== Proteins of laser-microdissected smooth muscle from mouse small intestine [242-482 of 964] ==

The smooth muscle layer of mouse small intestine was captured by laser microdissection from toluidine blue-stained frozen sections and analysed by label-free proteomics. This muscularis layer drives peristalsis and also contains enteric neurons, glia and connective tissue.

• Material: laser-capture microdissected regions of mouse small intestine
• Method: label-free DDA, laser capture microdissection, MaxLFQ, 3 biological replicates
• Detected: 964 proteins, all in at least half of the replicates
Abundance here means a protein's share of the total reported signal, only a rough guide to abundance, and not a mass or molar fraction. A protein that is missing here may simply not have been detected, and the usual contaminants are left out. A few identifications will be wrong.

rank	gene name	description	share (%)	detected in
242	Prph	Peripherin	0.059	3/3
243	Eef2	Elongation factor 2	0.058	3/3
244	Cyb5b	Cytochrome b5 type B	0.058	3/3
245	Mtch2	Mitochondrial carrier homolog 2	0.057	3/3
246	Rps6	Small ribosomal subunit protein eS6	0.057	3/3
247	Rpl13a	Large ribosomal subunit protein uL13	0.057	3/3
248	Atp5pd	ATP synthase peripheral stalk subunit d, mitochondrial	0.056	3/3
249	Ergic1	Endoplasmic reticulum-Golgi intermediate compartment protein 1	0.056	3/3
250	P4hb	Protein disulfide-isomerase	0.056	3/3
251	Slc12a2	Solute carrier family 12 member 2	0.056	3/3
252	Mdh2	Malate dehydrogenase, mitochondrial	0.056	3/3
253	Nt5e	5'-nucleotidase	0.056	3/3
254	Prdx1	Peroxiredoxin-1	0.055	3/3
255	Gnb4	Guanine nucleotide-binding protein subunit beta-4	0.055	3/3
256	Uqcrc1	Cytochrome b-c1 complex subunit 1, mitochondrial	0.055	3/3
257	Lgals4	Galectin-4	0.055	3/3
258	Ctnnb1	Catenin beta-1	0.055	3/3
259	Sdhb	Succinate dehydrogenase [ubiquinone] iron-sulfur subunit, mitochondrial	0.054	3/3
260	Ehd4	EH domain-containing protein 4	0.054	3/3
261	Dad1	Dolichyl-diphosphooligosaccharide--protein glycosyltransferase subunit DAD1	0.054	3/3
262	Myadm	Myeloid-associated differentiation marker	0.054	3/3
263	Rab1b	Ras-related protein Rab-1B	0.054	3/3
264	Rpl10a	Large ribosomal subunit protein uL1	0.053	3/3
265	Mtatp8	ATP synthase F(0) complex subunit 8	0.053	3/3
266	Bsg	Basigin	0.052	3/3
267	Lamb1	Laminin subunit beta-1	0.052	3/3
268	Iqgap2	Ras GTPase-activating-like protein IQGAP2	0.052	3/3
269	Gsdma	Gasdermin-A	0.052	3/3
270	Rpsa	Small ribosomal subunit protein uS2	0.051	3/3
271	Chdh	Choline dehydrogenase, mitochondrial	0.051	3/3
272	C1qbp	Complement component 1 Q subcomponent-binding protein, mitochondrial	0.051	3/3
273	Rpl6	Large ribosomal subunit protein eL6	0.051	3/3
274	Uqcrh	Cytochrome b-c1 complex subunit 6, mitochondrial	0.051	3/3
275	Actn4	Alpha-actinin-4	0.051	3/3
276	Mtarc2	Mitochondrial amidoxime reducing component 2	0.051	3/3
277	Rpn2	Dolichyl-diphosphooligosaccharide--protein glycosyltransferase subunit 2	0.05	3/3
278	Ap1b1	AP-1 complex subunit beta-1	0.05	3/3
279	Dysf	Dysferlin	0.05	3/3
280	Aldh3a2	Aldehyde dehydrogenase family 3 member A2	0.05	3/3
281	Aco2	Aconitate hydratase, mitochondrial	0.05	3/3
282	Ndufs2	NADH dehydrogenase [ubiquinone] iron-sulfur protein 2, mitochondrial	0.05	3/3
283	Ncam1	Neural cell adhesion molecule 1	0.049	3/3
284	Rps3	Small ribosomal subunit protein uS3	0.049	3/3
285	Rab1a	Ras-related protein Rab-1A	0.048	3/3
286	Gnaq	Guanine nucleotide-binding protein G(q) subunit alpha	0.048	3/3
287	Cpd	Carboxypeptidase D	0.048	3/3
288	Pkm	Pyruvate kinase PKM	0.048	3/3
289	Anxa4	Annexin A4	0.048	3/3
290	Wdr1	WD repeat-containing protein 1	0.048	3/3
291	Serpinh1	Serpin H1	0.047	3/3
292	Pdia6	Protein disulfide-isomerase A6	0.047	3/3
293	Pdia3	Protein disulfide-isomerase A3	0.047	3/3
294	Ephx1	Epoxide hydrolase 1	0.047	3/3
295	Tpm3	Tropomyosin alpha-3 chain	0.047	3/3
296	Syne1	Nesprin-1	0.047	3/3
297	Ndufb7	NADH dehydrogenase [ubiquinone] 1 beta subcomplex subunit 7	0.047	3/3
298	H2ax	Histone H2AX	0.046	3/3
299	Tufm	Elongation factor Tu, mitochondrial	0.046	3/3
300	Tubb3	Tubulin beta-3 chain	0.046	3/3
301	Ogdh	2-oxoglutarate dehydrogenase complex component E1	0.046	3/3
302	Rpl7a	Large ribosomal subunit protein eL8	0.046	3/3
303	Ndufs1	NADH-ubiquinone oxidoreductase 75 kDa subunit, mitochondrial	0.046	3/3
304	Col14a1	Collagen alpha-1(XIV) chain	0.046	3/3
305	Hnrnpk	Heterogeneous nuclear ribonucleoprotein K	0.045	3/3
306	Gsn	Gelsolin	0.045	3/3
307	Lmod1	Leiomodin-1	0.045	3/3
308	Gnas	Guanine nucleotide-binding protein G(s) subunit alpha isoforms short	0.044	3/3
309	Pigr	Polymeric immunoglobulin receptor	0.044	3/3
310	Cds2	Phosphatidate cytidylyltransferase 2	0.044	3/3
311	Rab2a	Ras-related protein Rab-2A	0.044	3/3
312	Rab11b	Ras-related protein Rab-11B	0.044	3/3
313	Dbn1	Drebrin	0.044	3/3
314	Arhgap1	Rho GTPase-activating protein 1	0.044	3/3
315	Cct3	T-complex protein 1 subunit gamma	0.044	3/3
316	Nid2	Nidogen-2	0.044	3/3
317	Hnrnpa2b1	Heterogeneous nuclear ribonucleoproteins A2/B1	0.044	3/3
318	Ptgs1	Prostaglandin G/H synthase 1	0.043	3/3
319	H2-D1	H-2 class I histocompatibility antigen, D-B alpha chain	0.043	3/3
320	Gna11	Guanine nucleotide-binding protein subunit alpha-11	0.043	3/3
321	Hnrnph1	Heterogeneous nuclear ribonucleoprotein H	0.043	3/3
322	Skp1	S-phase kinase-associated protein 1	0.043	3/3
323	Pof1b	Protein POF1B	0.043	3/3
324	Slc51b	Organic solute transporter subunit beta	0.043	2/3
325	Macroh2a2	Core histone macro-H2A.2	0.043	3/3
326	Etfdh	Electron transfer flavoprotein-ubiquinone oxidoreductase, mitochondrial	0.042	3/3
327	Hnrnpc	Heterogeneous nuclear ribonucleoproteins C1/C2	0.042	3/3
328	Atp2a3	Sarcoplasmic/endoplasmic reticulum calcium ATPase 3	0.042	3/3
329	Prdx3	Thioredoxin-dependent peroxide reductase, mitochondrial	0.042	3/3
330	Stt3a	Dolichyl-diphosphooligosaccharide--protein glycosyltransferase subunit STT3A	0.042	3/3
331	Cd81	CD81 antigen	0.042	3/3
332	Aldh1a1	Aldehyde dehydrogenase 1A1	0.042	3/3
333	Fmo2	Dimethylaniline monooxygenase [N-oxide-forming] 2	0.042	3/3
334	Cdhr2	Cadherin-related family member 2	0.041	3/3
335	Aldh2	Aldehyde dehydrogenase, mitochondrial	0.041	3/3
336	Pgrmc1	Membrane-associated progesterone receptor component 1	0.041	3/3
337	Hbb-b1	Hemoglobin subunit beta-1	0.041	3/3
338	Itgav	Integrin alpha-V	0.041	3/3
339	Flnb	Filamin-B	0.04	3/3
340	Rpl12	Large ribosomal subunit protein uL11	0.04	3/3
341	Niban1	Protein Niban 1	0.04	3/3
342	Rps8	Small ribosomal subunit protein eS8	0.04	3/3
343	Sec22b	Vesicle-trafficking protein SEC22b	0.04	3/3
344	Ndufb6	NADH dehydrogenase [ubiquinone] 1 beta subcomplex subunit 6	0.039	3/3
345	Ddx3x	ATP-dependent RNA helicase DDX3X	0.039	3/3
346	Cfl1	Cofilin-1	0.039	3/3
347	Itpr1	Inositol 1,4,5-trisphosphate-gated calcium channel ITPR1	0.039	3/3
348	Cox5a	Cytochrome c oxidase subunit 5A, mitochondrial	0.039	3/3
349	Ssr4	Translocon-associated protein subunit delta	0.039	3/3
350	Dpt	Dermatopontin	0.038	3/3
351	Cox5b	Cytochrome c oxidase subunit 5B, mitochondrial	0.038	3/3
352	Safb	Scaffold attachment factor B1	0.038	3/3
353	Erlin2	Erlin-2	0.038	3/3
354	Copb1	Coatomer subunit beta	0.038	3/3
355	Fermt2	Fermitin family homolog 2	0.038	3/3
356	Cox6c	Cytochrome c oxidase subunit 6C	0.038	3/3
357	Cap1	Adenylyl cyclase-associated protein 1	0.038	3/3
358	L1cam	Neural cell adhesion molecule L1	0.037	3/3
359	Samhd1	Deoxynucleoside triphosphate triphosphohydrolase SAMHD1	0.037	3/3
360	Txn	Thioredoxin	0.037	3/3
361	Sun2	SUN domain-containing protein 2	0.037	3/3
362	Maoa	Amine oxidase [flavin-containing] A	0.037	3/3
363	Ndufa4	Cytochrome c oxidase subunit NDUFA4	0.037	3/3
364	Hnrnpa3	Heterogeneous nuclear ribonucleoprotein A3	0.037	3/3
365	Anxa2	Annexin A2	0.037	3/3
366	Chchd3	MICOS complex subunit Mic19	0.037	3/3
367	Gng2	Guanine nucleotide-binding protein G(I)/G(S)/G(O) subunit gamma-2	0.037	3/3
368	Fasn	Fatty acid synthase	0.037	3/3
369	Parva	Alpha-parvin	0.037	3/3
370	H2az1	Histone H2A.Z	0.037	3/3
371	Trim28	Transcription intermediary factor 1-beta	0.036	3/3
372	Tmed10	Transmembrane emp24 domain-containing protein 10	0.036	3/3
373	Mpc2	Mitochondrial pyruvate carrier 2	0.036	3/3
374	Idh3a	Isocitrate dehydrogenase [NAD] subunit alpha, mitochondrial	0.036	3/3
375	Itih5	Inter-alpha-trypsin inhibitor heavy chain H5	0.036	3/3
376	Rala	Ras-related protein Ral-A	0.036	3/3
377	Lrrc59	Leucine-rich repeat-containing protein 59	0.036	3/3
378	Tmem109	Voltage-gated monoatomic cation channel TMEM109	0.036	3/3
379	Rps13	Small ribosomal subunit protein uS15	0.036	3/3
380	Hspd1	60 kDa heat shock protein, mitochondrial	0.036	3/3
381	Sec31a	Protein transport protein Sec31A	0.036	3/3
382	Agr2	Anterior gradient protein 2 homolog	0.036	3/3
383	Uqcrc2	Cytochrome b-c1 complex subunit 2, mitochondrial	0.036	3/3
384	Atad3a	ATPase family AAA domain-containing protein 3A	0.035	3/3
385	Col6a4	Collagen alpha-4(VI) chain	0.035	3/3
386	Itga7	Integrin alpha-7	0.035	3/3
387	Aldob	Fructose-bisphosphate aldolase B	0.035	3/3
388	Rpl9	Large ribosomal subunit protein uL6	0.035	3/3
389	Fbn1	Fibrillin-1	0.035	3/3
390	Map1b	Microtubule-associated protein 1B	0.035	3/3
391	Cfap44	Cilia- and flagella-associated protein 44	0.035	3/3
392	Emd	Emerin	0.035	3/3
393	Hnrnpf	Heterogeneous nuclear ribonucleoprotein F	0.035	3/3
394	Itgb4	Integrin beta-4	0.035	3/3
395	Inpp5a	Inositol polyphosphate-5-phosphatase A	0.035	3/3
396	H1-3	Histone H1.3	0.035	3/3
397	Dtna	Dystrobrevin alpha	0.035	3/3
398	Cacna2d1	Voltage-dependent calcium channel subunit alpha-2/delta-1	0.034	3/3
399	Rps3a	Small ribosomal subunit protein eS1	0.034	3/3
400	Rpl11	Large ribosomal subunit protein uL5	0.034	3/3
401	Idh2	Isocitrate dehydrogenase [NADP], mitochondrial	0.034	3/3
402	Cdc42	Cell division control protein 42 homolog	0.034	3/3
403	Cdh17	Cadherin-17	0.034	3/3
404	Ilk	Scaffold protein ILK	0.034	3/3
405	Rps15a	Small ribosomal subunit protein uS8	0.034	3/3
406	Atp5po	ATP synthase peripheral stalk subunit OSCP, mitochondrial	0.034	3/3
407	Smc1a	Structural maintenance of chromosomes protein 1A	0.033	3/3
408	Hmcn2	Hemicentin-2	0.033	3/3
409	Anpep	Aminopeptidase N	0.033	3/3
410	Ncl	Nucleolin	0.033	3/3
411	Cdh13	Cadherin-13	0.033	3/3
412	Tfrc	Transferrin receptor protein 1	0.033	3/3
413	Flot2	Flotillin-2	0.033	3/3
414	Uqcrq	Cytochrome b-c1 complex subunit 8	0.033	3/3
415	Ywhae	14-3-3 protein epsilon	0.033	3/3
416	Enpep	Glutamyl aminopeptidase	0.032	3/3
417	Sntb2	Beta-2-syntrophin	0.032	3/3
418	Ckap4	Cytoskeleton-associated protein 4	0.032	3/3
419	Uso1	General vesicular transport factor p115	0.032	3/3
420	Pcbp1	Poly(rC)-binding protein 1	0.032	3/3
421	Slc2a4	Solute carrier family 2, facilitated glucose transporter member 4	0.032	3/3
422	Ap1m2	AP-1 complex subunit mu-2	0.032	2/3
423	Col15a1	Collagen alpha-1(XV) chain	0.032	3/3
424	Glud1	Glutamate dehydrogenase 1, mitochondrial	0.032	3/3
425	Rpl13	Large ribosomal subunit protein eL13	0.032	3/3
426	Snx2	Sorting nexin-2	0.032	3/3
427	Eno1	Alpha-enolase	0.031	3/3
428	Prelp	Prolargin	0.031	3/3
429	Gpd2	Glycerol-3-phosphate dehydrogenase, mitochondrial	0.031	3/3
430	Sdha	Succinate dehydrogenase [ubiquinone] flavoprotein subunit, mitochondrial	0.031	3/3
431	Cps1	Carbamoyl-phosphate synthase [ammonia], mitochondrial	0.031	3/3
432	Gnao1	Guanine nucleotide-binding protein G(o) subunit alpha	0.031	3/3
433	Sacm1l	Phosphatidylinositol-3-phosphatase SAC1	0.031	3/3
434	Banf1	Barrier-to-autointegration factor	0.031	3/3
435	Anxa5	Annexin A5	0.031	3/3
436	Cdhr5	Cadherin-related family member 5	0.031	3/3
437	Tomm6	Mitochondrial import receptor subunit TOM6 homolog	0.03	3/3
438	Hsd17b12	Very-long-chain 3-oxoacyl-CoA reductase	0.03	3/3
439	Dctn2	Dynactin subunit 2	0.03	3/3
440	Tm9sf4	Transmembrane 9 superfamily member 4	0.03	3/3
441	Popdc2	Popeye domain-containing protein 2	0.03	3/3
442	Ptgfrn	Prostaglandin F2 receptor negative regulator	0.03	3/3
443	Snrnp200	U5 small nuclear ribonucleoprotein 200 kDa helicase	0.03	3/3
444	Camk2g	Calcium/calmodulin-dependent protein kinase type II subunit gamma	0.03	3/3
445	Krt7	Keratin, type II cytoskeletal 7	0.03	3/3
446	Slc25a24	Mitochondrial adenyl nucleotide antiporter SLC25A24	0.03	3/3
447	Aldh1b1	Aldehyde dehydrogenase X, mitochondrial	0.03	3/3
448	Psmd11	26S proteasome non-ATPase regulatory subunit 11	0.03	3/3
449	Dhrs7	Dehydrogenase/reductase SDR family member 7	0.03	3/3
450	Jph2	Junctophilin-2	0.03	3/3
451	Stim1	Stromal interaction molecule 1	0.03	3/3
452	Eef1d	Elongation factor 1-delta	0.03	3/3
453	Xdh	Xanthine dehydrogenase/oxidase	0.03	3/3
454	Ppp2r1a	Serine/threonine-protein phosphatase 2A 65 kDa regulatory subunit A alpha isoform	0.029	3/3
455	Tubal3	Tubulin alpha chain-like 3	0.029	3/3
456	Srsf1	Serine/arginine-rich splicing factor 1	0.029	3/3
457	Sf3b3	Splicing factor 3B subunit 3	0.029	3/3
458	Cs	Citrate synthase, mitochondrial	0.029	3/3
459	Esyt2	Extended synaptotagmin-2	0.029	3/3
460	Abcb1a	ATP-dependent translocase ABCB1	0.029	2/3
461	Vamp2	Vesicle-associated membrane protein 2	0.029	3/3
462	Fhl1	Four and a half LIM domains protein 1	0.029	3/3
463	Rpl15	Large ribosomal subunit protein eL15	0.029	3/3
464	Aifm1	Apoptosis-inducing factor 1, mitochondrial	0.029	3/3
465	Eppk1	Epiplakin	0.029	3/3
466	Map4	Microtubule-associated protein 4	0.029	3/3
467	Flot1	Flotillin-1	0.028	3/3
468	Pfkp	ATP-dependent 6-phosphofructokinase, platelet type	0.028	3/3
469	Tmpo	Lamina-associated polypeptide 2, isoforms alpha/zeta	0.028	3/3
470	Rpl3	Large ribosomal subunit protein uL3	0.028	3/3
471	Srsf7	Serine/arginine-rich splicing factor 7	0.028	3/3
472	Lrp1	Prolow-density lipoprotein receptor-related protein 1	0.028	3/3
473	Rps10	Small ribosomal subunit protein eS10	0.028	3/3
474	Dpp4	Dipeptidyl peptidase 4	0.028	3/3
475	Hsd17b11	Estradiol 17-beta-dehydrogenase 11	0.028	3/3
476	Eprs1	Bifunctional glutamate/proline--tRNA ligase	0.028	3/3
477	Fxr1	RNA-binding protein FXR1	0.028	3/3
478	Tmem43	Transmembrane protein 43	0.028	3/3
479	Slc16a1	Monocarboxylate transporter 1	0.028	3/3
480	Etfa	Electron transfer flavoprotein subunit alpha, mitochondrial	0.027	3/3
481	Prkacb	cAMP-dependent protein kinase catalytic subunit beta	0.027	3/3
482	Eef1g	Elongation factor 1-gamma	0.027	3/3